# VIT_01s0026g01640 Band 7 domain-containing protein in Vitis vinifera

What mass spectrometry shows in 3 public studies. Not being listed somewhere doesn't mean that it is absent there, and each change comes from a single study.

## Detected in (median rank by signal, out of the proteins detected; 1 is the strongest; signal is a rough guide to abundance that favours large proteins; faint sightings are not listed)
- leaf petiole  no. 130 of 3900 (1 study)
- leaf petiole (Vitis vinifera with Grapevine red blotch virus)  no. 160 of 4000 (1 study)
- leaf (Vitis vinifera with Grapevine red blotch virus)  no. 340 of 3000 (1 study)
- young leaf  no. 310 of 2400 (1 study)
- leaf  no. 380 of 2900 (1 study)
- young leaf (Vitis vinifera with Grapevine red blotch virus)  no. 360 of 2400 (1 study)
- berry skin (Vitis vinifera with Vitis labrusca)  no. 370 of 820 (1 study)
- berry skin  no. 510 of 1000 (1 study)
- berry skin (Vitis vinifera with Vitis berlandieri with Vitis riparia)  no. 510 of 1000 (1 study)
- berry mesocarp  no. 620 of 1400 (1 study)

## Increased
- veraison vs pre-veraison, in berry mesocarp of Niagara Rosada grapevine: 2.2× (n=3)
- post-veraison vs pre-veraison, in berry mesocarp of Niagara Rosada grapevine: 2.6× (n=3)